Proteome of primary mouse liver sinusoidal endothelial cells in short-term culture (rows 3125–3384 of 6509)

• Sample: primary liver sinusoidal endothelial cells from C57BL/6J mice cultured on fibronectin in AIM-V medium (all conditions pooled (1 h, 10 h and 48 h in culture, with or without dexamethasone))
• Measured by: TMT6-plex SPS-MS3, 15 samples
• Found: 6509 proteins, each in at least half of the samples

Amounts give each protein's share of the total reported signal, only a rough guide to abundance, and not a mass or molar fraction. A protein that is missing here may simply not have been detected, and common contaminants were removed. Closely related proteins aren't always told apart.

symbol	protein	amount (ppm)	detected in
Hykk	Hydroxylysine kinase	41	15/15
Otulin	Ubiquitin thioesterase otulin	41	15/15
Ptprm	Receptor-type tyrosine-protein phosphatase mu	41	15/15
Rabac1	Prenylated Rab acceptor protein 1	41	15/15
Tbl2	Transducin beta-like protein 2	41	15/15
Cd44	CD44 antigen	41	10/15
Stub1	E3 ubiquitin-protein ligase CHIP	41	15/15
Kiaa0513	Uncharacterized protein KIAA0513	41	15/15
Lxn	Latexin	41	15/15
Egfr	Epidermal growth factor receptor	41	15/15
Ccdc134	Coiled-coil domain-containing protein 134	41	15/15
Hars2	Histidine--tRNA ligase, mitochondrial	41	15/15
Tubb6	Tubulin beta-6 chain	41	15/15
Ddx47	Probable ATP-dependent RNA helicase DDX47	41	15/15
Smad1	Mothers against decapentaplegic homolog 1	41	15/15
Pnkp	Bifunctional polynucleotide phosphatase/kinase	41	15/15
Tmem65	Transmembrane protein 65	41	15/15
Ugt1a1	UDP-glucuronosyltransferase 1A1	41	15/15
Clpp	ATP-dependent Clp protease proteolytic subunit, mitochondrial	41	15/15
Bak1	Bcl-2 homologous antagonist/killer	41	15/15
Pttg1ip	Pituitary tumor-transforming gene 1 protein-interacting protein	41	15/15
Eif2b3	Translation initiation factor eIF2B subunit gamma	41	15/15
Thoc6	THO complex subunit 6 homolog	41	15/15
Eipr1	EARP and GARP complex-interacting protein 1	40	15/15
Trim14	Tripartite motif-containing protein 14	40	15/15
Dlc1	Rho GTPase-activating protein 7	40	15/15
Mapt	Microtubule-associated protein tau	40	15/15
Mri1	Methylthioribose-1-phosphate isomerase	40	15/15
Rdh11	Retinol dehydrogenase 11	40	15/15
Prrc1	Protein PRRC1	40	15/15
Grcc10	Protein C10	40	15/15
Golga7	Golgin subfamily A member 7	40	15/15
Cyria	CYFIP-related Rac1 interactor A	40	15/15
Dhx16	Pre-mRNA-splicing factor ATP-dependent RNA helicase DHX16	40	15/15
Csnk1g3	Casein kinase I isoform gamma-3	40	15/15
Ugdh	UDP-glucose 6-dehydrogenase	40	15/15
Mix23	Protein MIX23	40	15/15
Ciao1	Probable cytosolic iron-sulfur protein assembly protein CIAO1	40	15/15
Rpl37a	Large ribosomal subunit protein eL43	40	15/15
Tmf1	TATA element modulatory factor	40	15/15
Fn3krp	Ketosamine-3-kinase	40	15/15
Paxbp1	PAX3- and PAX7-binding protein 1	40	15/15
Fam177a1	Protein FAM177A1	40	15/15
Nxn	Nucleoredoxin	40	15/15
Nat8f2	N-acetyltransferase family 8 member 2	40	15/15
Wdfy2	WD repeat and FYVE domain-containing protein 2	40	15/15
Tra2a	Transformer-2 protein homolog alpha	40	15/15
Apoo	MICOS complex subunit Mic26	40	15/15
Ap1s1	AP-1 complex subunit sigma-1A	40	15/15
Xpo5	Exportin-5	40	15/15
Golim4	Golgi integral membrane protein 4	40	15/15
Mfsd10	Major facilitator superfamily domain-containing protein 10	40	15/15
Usp3	Ubiquitin carboxyl-terminal hydrolase 3	40	15/15
Col4a2	Collagen alpha-2(IV) chain	40	15/15
Bod1l	Biorientation of chromosomes in cell division protein 1-like 1	40	15/15
Banf1	Barrier-to-autointegration factor	40	15/15
Ints4	Integrator complex subunit 4	40	15/15
Gemin5	Gem-associated protein 5	40	15/15
Cd81	CD81 antigen	40	15/15
Ftcd	Formimidoyltransferase-cyclodeaminase	40	15/15
Lpcat1	Lysophosphatidylcholine acyltransferase 1	40	15/15
Gipc1	PDZ domain-containing protein GIPC1	39	15/15
Stard5	StAR-related lipid transfer protein 5	39	15/15
Cnot2	CCR4-NOT transcription complex subunit 2	39	15/15
Ltbp4	Latent-transforming growth factor beta-binding protein 4	39	15/15
Tsc22d4	TSC22 domain family protein 4	39	15/15
Scrn2	Secernin-2	39	15/15
S2bpcox16	Cytochrome c oxidase assembly protein COX16 homolog, mitochondrial	39	15/15
Vps50	Syndetin	39	15/15
Dhx36	ATP-dependent DNA/RNA helicase DHX36	39	15/15
Ndufa6	NADH dehydrogenase [ubiquinone] 1 alpha subcomplex subunit 6	39	15/15
Ces1	Liver carboxylesterase 1	39	15/15
Riok3	Serine/threonine-protein kinase RIO3	39	15/15
Tmcc3	Transmembrane and coiled-coil domain protein 3	39	15/15
Jam2	Junctional adhesion molecule B	39	15/15
Rraga/Rragb	Ras-related GTP-binding protein A	39	15/15
Cyb5r1	NADH-cytochrome b5 reductase 1	39	15/15
Pnp2	Purine nucleoside phosphorylase	39	15/15
Cab39l	Calcium-binding protein 39-like	39	15/15
Vps52	Vacuolar protein sorting-associated protein 52 homolog	39	15/15
Ubap2	Ubiquitin-associated protein 2	39	15/15
Btf3l4	Transcription factor BTF3 homolog 4	39	15/15
Dnajc11	DnaJ homolog subfamily C member 11	39	15/15
Hfe	Hereditary hemochromatosis protein homolog	39	15/15
Mycbp	c-Myc-binding protein	39	15/15
Filip1l	Filamin A-interacting protein 1-like	39	15/15
Ensa	Alpha-endosulfine	39	15/15
Msh6	DNA mismatch repair protein Msh6	39	15/15
Sun1	SUN domain-containing protein 1	39	15/15
Fas	Tumor necrosis factor receptor superfamily member 6	39	15/15
Daam1	Disheveled-associated activator of morphogenesis 1	39	15/15
Ighv1-72/Ighv1-62-3	Ig heavy chain V region 1-72	39	15/15
Q3TQI7	Splicing factor C9orf78 homolog	39	15/15
Pikfyve	1-phosphatidylinositol 3-phosphate 5-kinase	39	15/15
Srxn1	Sulfiredoxin-1	39	15/15
Nbeal2	Neurobeachin-like protein 2	39	15/15
Ints14	Integrator complex subunit 14	39	15/15
Dnajc2	DnaJ homolog subfamily C member 2	39	15/15
Mcc	Mutated in colorectal cancers	39	15/15
Bcas2	Pre-mRNA-splicing factor SPF27	39	15/15
Pdcd6	Programmed cell death protein 6	39	15/15
Ccl2	C-C motif chemokine 2	39	15/15
Slc12a7	Solute carrier family 12 member 7	39	15/15
Rnps1	RNA-binding protein with serine-rich domain 1	39	15/15
Nt5e	5'-nucleotidase	39	15/15
Lsm3	U6 snRNA-associated Sm-like protein LSm3	38	15/15
Gas7	Growth arrest-specific protein 7	38	15/15
Pip4p2	Type 2 phosphatidylinositol 4,5-bisphosphate 4-phosphatase	38	15/15
Ndufb8	NADH dehydrogenase [ubiquinone] 1 beta subcomplex subunit 8, mitochondrial	38	15/15
Kti12	Protein KTI12 homolog	38	15/15
Chmp6	Charged multivesicular body protein 6	38	15/15
Uroc1	Urocanate hydratase	38	15/15
Ackr1	Atypical chemokine receptor 1	38	15/15
Hid1	Protein HID1	38	15/15
Adnp	Activity-dependent neuroprotector homeobox protein	38	15/15
Pigt	GPI-anchor transamidase component PIGT	38	15/15
Ptges2	Prostaglandin E synthase 2	38	15/15
Pfkfb3	6-phosphofructo-2-kinase/fructose-2, 6-biphosphatase 3 splice variant 1	38	15/15
Dbt	Lipoamide acyltransferase component of branched-chain alpha-keto acid dehydrogenase complex, mitochondrial	38	15/15
Frmd8	FERM domain-containing protein 8	38	15/15
Rab23	Ras-related protein Rab-23	38	15/15
Paf1	RNA polymerase II-associated factor 1 homolog	38	15/15
Cdc42bpa	Serine/threonine-protein kinase MRCK alpha	38	15/15
Gstz1	Maleylacetoacetate isomerase	38	15/15
Scamp5	Secretory carrier-associated membrane protein 5	38	15/15
Nrbp1	Nuclear receptor-binding protein	38	15/15
Tfe3	Transcription factor E3	38	15/15
Tdrd7	Tudor domain-containing protein 7	38	15/15
Tex10	Testis-expressed protein 10	38	15/15
Galnt1	Polypeptide N-acetylgalactosaminyltransferase 1	38	15/15
Dhx8	ATP-dependent RNA helicase DHX8	38	15/15
Ndufb1	NADH dehydrogenase [ubiquinone] 1 beta subcomplex subunit 1	38	15/15
Ssr1	Translocon-associated protein subunit alpha	37	15/15
Polr2c	DNA-directed RNA polymerase II subunit RPB3	37	15/15
Commd5	COMM domain-containing protein 5	37	15/15
Ubash3b	Ubiquitin-associated and SH3 domain-containing protein B	37	15/15
Spcs3	Signal peptidase complex subunit 3	37	15/15
Lmf2	Lipase maturation factor 2	37	15/15
Dbr1	Lariat debranching enzyme	37	15/15
Nemf	Ribosome quality control complex subunit NEMF	37	15/15
Ube2k	Ubiquitin-conjugating enzyme E2 K	37	15/15
Arl6ip5	PRA1 family protein 3	37	15/15
Rbm27	RNA-binding protein 27	37	15/15
Abhd6	Monoacylglycerol lipase ABHD6	37	15/15
Fbxo7	F-box only protein 7	37	15/15
Arpc5l	Actin-related protein 2/3 complex subunit 5-like protein	37	15/15
Ccdc186	Coiled-coil domain-containing protein 186	37	15/15
Cluh	Clustered mitochondria protein homolog	37	15/15
Armc6	Armadillo repeat-containing protein 6	37	15/15
Fadd	FAS-associated death domain protein	37	15/15
Smndc1	Survival of motor neuron-related-splicing factor 30	37	15/15
Crygn	Gamma-crystallin N	37	15/15
Shmt1	Serine hydroxymethyltransferase, cytosolic	37	15/15
P4ha2	Prolyl 4-hydroxylase subunit alpha-2	37	15/15
Auh	Methylglutaconyl-CoA hydratase, mitochondrial	37	15/15
Pdk1	[Pyruvate dehydrogenase (acetyl-transferring)] kinase isozyme 1, mitochondrial	37	15/15
Hypk	Huntingtin-interacting protein K	37	15/15
Sel1l	Protein sel-1 homolog 1	37	15/15
Ube2q1	Ubiquitin-conjugating enzyme E2 Q1	37	15/15
Abr	Active breakpoint cluster region-related protein	37	15/15
Tamalin	General receptor for phosphoinositides 1-associated scaffold protein	37	15/15
Gtf3c1	General transcription factor 3C polypeptide 1	37	15/15
Limch1	LIM and calponin homology domains-containing protein 1	37	15/15
Msrb3	Methionine-R-sulfoxide reductase B3, mitochondrial	37	15/15
Plscr4	Phospholipid scramblase 4	37	15/15
Ccn2	CCN family member 2	37	15/15
Lzic	Protein LZIC	37	15/15
Ppp2r5e	Serine/threonine-protein phosphatase 2A 56 kDa regulatory subunit epsilon isoform	37	15/15
Gpld1	Phosphatidylinositol-glycan-specific phospholipase D	37	15/15
Dguok	Deoxyguanosine kinase, mitochondrial	37	15/15
Rbbp4	Histone-binding protein RBBP4	37	15/15
Bmpr2	Bone morphogenetic protein receptor type-2	37	15/15
Rbm4/Rbm4b	RNA-binding protein 4	37	15/15
Eloa	Elongin-A	37	15/15
Hm13	Signal peptide peptidase	37	15/15
Srp14	Signal recognition particle 14 kDa protein	37	15/15
Luc7l	Putative RNA-binding protein Luc7-like 1	37	15/15
Micos13	MICOS complex subunit MIC13	37	15/15
Atp6ap1	V-type proton ATPase subunit S1	37	15/15
Psmb5	Proteasome subunit beta type-5	36	15/15
Rbm15	RNA-binding protein 15	36	15/15
Eefsec	Selenocysteine-specific elongation factor	36	15/15
Emc4	ER membrane protein complex subunit 4	36	15/15
Gsta4	Glutathione S-transferase A4	36	10/15
Selp	P-selectin	36	15/15
Dhx38	Pre-mRNA-splicing factor ATP-dependent RNA helicase PRP16	36	15/15
Wipi2	WD repeat domain phosphoinositide-interacting protein 2	36	15/15
Gale	UDP-glucose 4-epimerase	36	15/15
Mapkapk2	MAP kinase-activated protein kinase 2	36	15/15
Cebpb	CCAAT/enhancer-binding protein beta	36	15/15
Cox6a1	Cytochrome c oxidase subunit 6A1, mitochondrial	36	15/15
Tmem132e	Transmembrane protein 132E	36	15/15
Tbc1d10b	TBC1 domain family member 10B	36	15/15
Chd1	Chromodomain-helicase-DNA-binding protein 1	36	15/15
Specc1l	Cytospin-A	36	15/15
Ctdsp1	Carboxy-terminal domain RNA polymerase II polypeptide A small phosphatase 1	36	15/15
H2-Q4	Histocompatibility 2, Q region locus 4	36	15/15
Relch	RAB11-binding protein RELCH	36	15/15
Arsk	Arylsulfatase K	36	15/15
Ctu2	Cytoplasmic tRNA 2-thiolation protein 2	36	15/15
Tapbpl	Tapasin-related protein	36	15/15
Shfl	Shiftless antiviral inhibitor of ribosomal frameshifting protein homolog	36	15/15
Morc3	MORC family CW-type zinc finger protein 3	36	15/15
Cyth3	Cytohesin-3	36	15/15
Keg1	Glycine N-acyltransferase-like protein Keg1	36	15/15
Zbp1	Z-DNA-binding protein 1	36	15/15
Tox4	TOX high mobility group box family member 4	36	15/15
Morf4l2	Mortality factor 4-like protein 2	36	15/15
Flot1	Flotillin-1	35	15/15
Gtpbp4	GTP-binding protein 4	35	15/15
Trim32	E3 ubiquitin-protein ligase TRIM32	35	15/15
Kpna2	Importin subunit alpha-1	35	15/15
Xrn1	5'-3' exoribonuclease 1	35	15/15
Dnajc1	DnaJ homolog subfamily C member 1	35	15/15
Trp53i11	Tumor protein p53-inducible protein 11	35	15/15
Larp4b	La-related protein 4B	35	15/15
Mtatp8	ATP synthase F(0) complex subunit 8	35	15/15
Pld3	5'-3' exonuclease PLD3	35	15/15
Brd2	Bromodomain-containing protein 2	35	15/15
Erlin1	Erlin-1	35	15/15
Usp10	Ubiquitin carboxyl-terminal hydrolase 10	35	15/15
Nelfcd	Negative elongation factor D	35	15/15
Arl15	ADP-ribosylation factor-like protein 15	35	15/15
Ube2d2/Ube2d3	Ubiquitin-conjugating enzyme E2 D2	35	15/15
Nelfe	Negative elongation factor E	35	15/15
Nudcd3	NudC domain-containing protein 3	35	15/15
Atp2c1	Calcium-transporting ATPase type 2C member 1	35	15/15
Cog6	Conserved oligomeric Golgi complex subunit 6	35	15/15
Hgd	Homogentisate 1,2-dioxygenase	35	15/15
Cyp2d10	Cytochrome P450 2D10	35	15/15
Zfyve16	Zinc finger FYVE domain-containing protein 16	35	15/15
Tpbgl	Trophoblast glycoprotein-like	35	15/15
Mfap1b/Mfap1a	Microfibrillar-associated protein 1B	35	15/15
Ints1	Integrator complex subunit 1	35	15/15
Bcl2l13	Bcl-2-like protein 13	35	15/15
Atp9b	Probable phospholipid-transporting ATPase IIB	35	15/15
Calhm6	Calcium homeostasis modulator protein 6	35	15/15
9930111J21Rik2	RIKEN cDNA 9930111J21 gene 2	35	15/15
Pik3ca	Phosphatidylinositol 4,5-bisphosphate 3-kinase catalytic subunit alpha isoform	35	15/15
Gtpbp1	GTP-binding protein 1	34	15/15
Abhd12	Lysophosphatidylserine lipase ABHD12	34	15/15
C2cd2	C2 domain-containing protein 2	34	15/15
Otud7b	OTU domain-containing protein 7B	34	15/15
Ss18	Protein SSXT	34	15/15
Lin7c	Protein lin-7 homolog C	34	15/15
Zc3h7b	Zinc finger CCCH type containing 7B	34	15/15
Nat10	RNA cytidine acetyltransferase	34	15/15
Prpf38a	Pre-mRNA-splicing factor 38A	34	15/15
Snrpd1	Small nuclear ribonucleoprotein Sm D1	34	15/15
Fah	Fumarylacetoacetase	34	15/15
Tmx2	Thioredoxin-related transmembrane protein 2	34	15/15
Rilpl1	RILP-like protein 1	34	15/15
Atg12	Ubiquitin-like protein ATG12	34	10/15
Arhgef5	Rho guanine nucleotide exchange factor 5	34	15/15
Zfyve1	Zinc finger FYVE domain-containing protein 1	34	15/15
Trim3	Tripartite motif-containing protein 3	34	15/15
Rrm1	Ribonucleoside-diphosphate reductase large subunit	34	15/15
Sfswap	Splicing factor, suppressor of white-apricot homolog	34	15/15
Spryd7	SPRY domain-containing protein 7	34	15/15
Fbxo22	F-box only protein 22	34	15/15